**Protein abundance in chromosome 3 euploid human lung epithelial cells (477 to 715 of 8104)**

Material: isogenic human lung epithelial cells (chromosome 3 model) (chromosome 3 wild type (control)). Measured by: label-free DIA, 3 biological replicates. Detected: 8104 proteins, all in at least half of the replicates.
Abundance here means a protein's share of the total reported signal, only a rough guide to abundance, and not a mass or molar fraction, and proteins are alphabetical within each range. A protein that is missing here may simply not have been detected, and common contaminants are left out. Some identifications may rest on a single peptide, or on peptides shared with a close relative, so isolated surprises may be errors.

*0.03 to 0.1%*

| gene | description |
| --- | --- |
| ACP1 | Low molecular weight phosphotyrosine protein phosphatase |
| ACSL3 | Fatty acid CoA ligase Acsl3 |
| ACTR2 | Actin-related protein 2 |
| ANXA3 | Annexin A3 |
| APEH | Acylamino-acid-releasing enzyme |
| ARPC2 | Actin-related protein 2/3 complex subunit 2 |
| ATAD3A | ATPase family AAA domain-containing protein 3A |
| ATP2A2 | Sarcoplasmic/endoplasmic reticulum calcium ATPase 2 |
| ATP5ME | ATP synthase F(0) complex subunit e, mitochondrial |
| BCAP31 | B-cell receptor-associated protein 31 |
| BOLA2 | BolA-like protein 2 |
| BUB3 | Mitotic checkpoint protein BUB3 |
| CACYBP | Calcyclin-binding protein |
| CAD | Multifunctional protein CAD |
| CAND1 | Cullin-associated NEDD8-dissociated protein 1 |
| CAPN1 | Calpain-1 catalytic subunit |
| CAPZA1 | F-actin-capping protein subunit alpha-1 |
| CAPZB | F-actin-capping protein subunit beta |
| CARM1 | Histone-arginine methyltransferase CARM1 |
| CAV1 | Caveolin-1 |
| CAVIN1 | Caveolae-associated protein 1 |
| CDC37 | Hsp90 co-chaperone Cdc37 |
| CDK1 | Cyclin-dependent kinase 1 |
| CKAP5 | Cytoskeleton-associated protein 5 |
| CKB | Creatine kinase B-type |
| CMPK1 | UMP-CMP kinase |
| CNBP | CCHC-type zinc finger nucleic acid binding protein |
| COPA | Coatomer subunit alpha |
| COX4I1 | Cytochrome c oxidase subunit 4 isoform 1, mitochondrial |
| COX5A | Cytochrome c oxidase subunit 5A, mitochondrial |
| CTNNB1 | Catenin beta-1 |
| CTNND1 | Catenin delta-1 |
| DAZAP1 | DAZ-associated protein 1 |
| DBI | Acyl-CoA-binding protein |
| DDX21 | Nucleolar RNA helicase 2 |
| DEK | Protein DEK |
| DIAPH1 | Protein diaphanous homolog 1 |
| DNAAF5 | Dynein axonemal assembly factor 5 |
| DYNLL1 | Dynein light chain 1, cytoplasmic |
| ECHS1 | Enoyl-CoA hydratase, mitochondrial |
| ECI1 | Enoyl-CoA delta isomerase 1, mitochondrial |
| EIF1 | Eukaryotic translation initiation factor 1 |
| EIF3D | Eukaryotic translation initiation factor 3 subunit D |
| EIF3E | Eukaryotic translation initiation factor 3 subunit E |
| EIF3H | Eukaryotic translation initiation factor 3 subunit H |
| EIF3K | Eukaryotic translation initiation factor 3 subunit K |
| EIF4A3 | Eukaryotic initiation factor 4A-III |
| EIF4G1 | Eukaryotic translation initiation factor 4 gamma 1 |
| ELAVL1 | ELAV-like protein 1 |
| ERH | Enhancer of rudimentary homolog |
| ESD | S-formylglutathione hydrolase |
| ESYT1 | Extended synaptotagmin-1 |
| ETFB | Electron transfer flavoprotein subunit beta |
| EWSR1 | RNA-binding protein EWS |
| EXOC4 | Exocyst complex component 4 |
| FARSB | Phenylalanine--tRNA ligase beta subunit |
| FDPS | Farnesyl pyrophosphate synthase |
| GMPS | GMP synthase [glutamine-hydrolyzing] |
| GNB1 | Guanine nucleotide-binding protein G(I)/G(S)/G(T) subunit beta-1 |
| GNG12 | Guanine nucleotide-binding protein G(I)/G(S)/G(O) subunit gamma-12 |
| GOLPH3L | Golgi phosphoprotein 3-like |
| GOT1 | Aspartate aminotransferase, cytoplasmic |
| GSTT1 | Glutathione S-transferase theta-1 |
| H2BC26 | Histone H2B type 3-B |
| HADHA | Trifunctional enzyme subunit alpha, mitochondrial |
| HDGF | Hepatoma-derived growth factor |
| HDGFL2 | Hepatoma-derived growth factor-related protein 2 |
| HDLBP | Vigilin |
| HNRNPLL | Heterogeneous nuclear ribonucleoprotein L-like |
| HNRNPUL2 | Heterogeneous nuclear ribonucleoprotein U-like protein 2 |
| HSD17B10 | 3-hydroxyacyl-CoA dehydrogenase type-2 |
| HYOU1 | Hypoxia up-regulated protein 1 |
| IARS1 | Isoleucine--tRNA ligase, cytoplasmic |
| IDH1 | Isocitrate dehydrogenase [NADP] cytoplasmic |
| IDH3A | Isocitrate dehydrogenase [NAD] subunit alpha, mitochondrial |
| IL18 | Interleukin-18 |
| JPT1 | Jupiter microtubule associated homolog 1 |
| JPT2 | Jupiter microtubule associated homolog 2 |
| MAGOHB | Protein mago nashi homolog 2 |
| MAPK1IP1L | MAPK-interacting and spindle-stabilizing protein-like |
| MAPRE1 | Microtubule-associated protein RP/EB family member 1 |
| MCM4 | DNA replication licensing factor MCM4 |
| MCM5 | DNA replication licensing factor MCM5 |
| MIA2 | Melanoma inhibitory activity protein 2 |
| MNT | Max-binding protein MNT |
| MTHFD1 | C-1-tetrahydrofolate synthase, cytoplasmic |
| NAMPT | Nicotinamide phosphoribosyltransferase |
| NAP1L4 | Nucleosome assembly protein 1-like 4 |
| NASP | Nuclear autoantigenic sperm protein |
| NOP2 | 28S rRNA (cytosine(4447)-C(5))-methyltransferase |
| NPC2 | NPC intracellular cholesterol transporter 2 |
| NUDC | Nuclear migration protein nudC |
| NUDT21 | Cleavage and polyadenylation specificity factor subunit 5 |
| OLA1 | Obg-like ATPase 1 |
| OSTF1 | Osteoclast-stimulating factor 1 |
| PAFAH1B3 | Platelet-activating factor acetylhydrolase IB subunit alpha1 |
| PDCD10 | Programmed cell death protein 10 |
| PFKL | ATP-dependent 6-phosphofructokinase, liver type |
| PHYKPL | 5-phosphohydroxy-L-lysine phospho-lyase |
| PLIN3 | Perilipin-3 |
| PPP2CB | Serine/threonine-protein phosphatase 2A catalytic subunit beta isoform |
| PPP2R1A | Serine/threonine-protein phosphatase 2A 65 kDa regulatory subunit A alpha isoform |
| PRDX4 | Peroxiredoxin-4 |
| PREP | Prolyl endopeptidase |
| PRKCSH | Glucosidase 2 subunit beta |
| PRMT5 | Protein arginine N-methyltransferase 5 |
| PRXL2A | Peroxiredoxin-like 2A |
| PSMA1 | Proteasome subunit alpha type-1 |
| PSMA5 | Proteasome subunit alpha type-5 |
| PSMA6 | Proteasome subunit alpha type-6 |
| PSMB2 | Proteasome subunit beta type-2 |
| PSMC3 | 26S proteasome regulatory subunit 6A |
| PSMC4 | 26S proteasome regulatory subunit 6B |
| PSMC5 | 26S proteasome regulatory subunit 8 |
| PSMD1 | 26S proteasome non-ATPase regulatory subunit 1 |
| PSMD11 | 26S proteasome non-ATPase regulatory subunit 11 |
| PSMD12 | 26S proteasome non-ATPase regulatory subunit 12 |
| PSMD3 | 26S proteasome non-ATPase regulatory subunit 3 |
| PSMF1 | Proteasome inhibitor PI31 subunit |
| PTPA | Serine/threonine-protein phosphatase 2A activator |
| PUS1 | Pseudouridylate synthase 1 homolog |
| QARS1 | Glutamine--tRNA ligase |
| RAB7A | Ras-related protein Rab-7a |
| RAC1 | Ras-related C3 botulinum toxin substrate 1 |
| RARS1 | Arginine--tRNA ligase, cytoplasmic |
| RBM8A | RNA-binding protein 8A |
| RCC1 | Regulator of chromosome condensation |
| RCC2 | Protein RCC2 |
| RECQL | ATP-dependent DNA helicase Q1 |
| RMDN1 | Regulator of microtubule dynamics protein 1 |
| RNPEP | Aminopeptidase B |
| ROMO1 | Reactive oxygen species modulator 1 |
| RPL37A | Large ribosomal subunit protein eL43 |
| RPL39 | Large ribosomal subunit protein eL39 |
| RPN1 | Dolichyl-diphosphooligosaccharide--protein glycosyltransferase subunit 1 |
| RPS15 | Small ribosomal subunit protein uS19 |
| RSL1D1 | Ribosomal L1 domain-containing protein 1 |
| RUVBL1 | RuvB-like 1 |
| RUVBL2 | RuvB-like 2 |
| S100A16 | Protein S100-A16 |
| S100A8 | Protein S100-A8 |
| SARS1 | Serine--tRNA ligase, cytoplasmic |
| SDHA | Succinate dehydrogenase [ubiquinone] flavoprotein subunit, mitochondrial |
| SEC23IP | SEC23-interacting protein |
| SF3B2 | Splicing factor 3B subunit 2 |
| SF3B3 | Splicing factor 3B subunit 3 |
| SH3BGRL3 | SH3 domain-binding glutamic acid-rich-like protein 3 |
| SLC1A5 | Neutral amino acid transporter B(0) |
| SLC25A11 | Mitochondrial 2-oxoglutarate/malate carrier protein |
| SND1 | Staphylococcal nuclease domain-containing protein 1 |
| SNRPA1 | U2 small nuclear ribonucleoprotein A' |
| SNRPE | Small nuclear ribonucleoprotein E |
| SRP14 | Signal recognition particle 14 kDa protein |
| SRP54 | Signal recognition particle subunit SRP54 |
| SRRM2 | Serine/arginine repetitive matrix protein 2 |
| SRSF11 | Serine/arginine-rich splicing factor 11 |
| SSB | Lupus La protein |
| SSBP1 | Single-stranded DNA-binding protein, mitochondrial |
| SSR4 | Translocon-associated protein subunit delta |
| STAU1 | Double-stranded RNA-binding protein Staufen homolog 1 |
| STOML2 | Stomatin-like protein 2, mitochondrial |
| TBCA | Tubulin-specific chaperone A |
| THEM6 | Protein THEM6 |
| TMEM167A | Protein kish-A |
| TPT1 | Translationally-controlled tumor protein |
| TRA2B | Transformer-2 protein homolog beta |
| TUBAL3 | Tubulin alpha chain-like 3 |
| UBA2 | SUMO-activating enzyme subunit 2 |
| UBE2L3 | Ubiquitin-conjugating enzyme E2 L3 |
| UGP2 | UTP--glucose-1-phosphate uridylyltransferase |
| UQCRFS1 | Cytochrome b-c1 complex subunit Rieske, mitochondrial |
| USP5 | Ubiquitin carboxyl-terminal hydrolase 5 |
| VAPB | Vesicle-associated membrane protein-associated protein B/C |
| WDR43 | WD repeat-containing protein 43 |
| WDR77 | Methylosome protein WDR77 |
| WLS | Protein wntless homolog |
| XPO1 | Exportin-1 |
| YBX3 | Y-box-binding protein 3 |
| YWHAH | 14-3-3 protein eta |
| ZYX | Zyxin |

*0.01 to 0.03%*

| gene | protein name |
| --- | --- |
| AFG3L2 | Mitochondrial inner membrane m-AAA protease component AFG3L2 |
| ANXA4 | Annexin A4 |
| AP2B1 | AP-2 complex subunit beta |
| ATP5F1C | ATP synthase F(1) complex subunit gamma, mitochondrial |
| BAIAP2 | BAR/IMD domain-containing adapter protein 2 |
| CAPG | Macrophage-capping protein |
| CCAR2 | Cell cycle and apoptosis regulator protein 2 |
| CIT | Citron Rho-interacting kinase |
| COPB1 | Coatomer subunit beta |
| COX6B1 | Cytochrome c oxidase subunit 6B1 |
| COX7A2 | Cytochrome c oxidase subunit 7A2, mitochondrial |
| CTTN | Src substrate cortactin |
| CYC1 | Cytochrome c1, heme protein, mitochondrial |
| EIF3L | Eukaryotic translation initiation factor 3 subunit L |
| EIF4B | Eukaryotic translation initiation factor 4B |
| ETF1 | Eukaryotic peptide chain release factor subunit 1 |
| FDFT1 | Squalene synthase |
| GLRX3 | Glutaredoxin-3 |
| GSN | Gelsolin |
| H1-1 | Histone H1.1 |
| IMMT | MICOS complex subunit MIC60 |
| LYPLA1 | Acyl-protein thioesterase 1 |
| MAN2C1 | Alpha-mannosidase 2C1 |
| MAT2A | S-adenosylmethionine synthase isoform type-2 |
| MAT2B | Methionine adenosyltransferase 2 subunit beta |
| MRE11 | Double-strand break repair protein MRE11 |
| MTDH | Protein LYRIC |
| NANS | N-acetylneuraminate-9-phosphate synthase |
| NDUFS3 | NADH dehydrogenase [ubiquinone] iron-sulfur protein 3, mitochondrial |
| NEDD8 | Ubiquitin-like protein NEDD8 |
| NSFL1C | NSFL1 cofactor p47 |
| PCK2 | Phosphoenolpyruvate carboxykinase [GTP], mitochondrial |
| PGLS | 6-phosphogluconolactonase |
| PLP2 | Proteolipid protein 2 |
| PNP | Purine nucleoside phosphorylase |
| PPIF | Peptidyl-prolyl cis-trans isomerase F, mitochondrial |
| PSMD6 | 26S proteasome non-ATPase regulatory subunit 6 |
| PYCR1 | Pyrroline-5-carboxylate reductase 1, mitochondrial |
| QKI | KH domain-containing RNA-binding protein QKI |
| RAB11B | Ras-related protein Rab-11B |
| RAB5A | Ras-related protein Rab-5A |
| RAB6A | Ras-related protein Rab-6A |
| RAP1A | Ras-related protein Rap-1A |
| RAP2B | Ras-related protein Rap-2b |
| RBM3 | RNA-binding protein 3 |
| RPS27 | Small ribosomal subunit protein eS27 |
| RRP12 | RRP12-like protein |
| RRS1 | Ribosome biogenesis regulatory protein homolog |
| SKP1 | S-phase kinase-associated protein 1 |
| SLC25A4 | ADP/ATP translocase 1 |
| SNRPD1 | Small nuclear ribonucleoprotein Sm D1 |
| SRP9 | Signal recognition particle 9 kDa protein |
| STK38L | Serine/threonine-protein kinase 38-like |
| TACSTD2 | Tumor-associated calcium signal transducer 2 |
| TIMM13 | Mitochondrial import inner membrane translocase subunit Tim13 |
| UPP1 | Uridine phosphorylase 1 |
| VARS1 | Valine--tRNA ligase |
| VCL | Vinculin |
| VPS26A | Vacuolar protein sorting-associated protein 26A |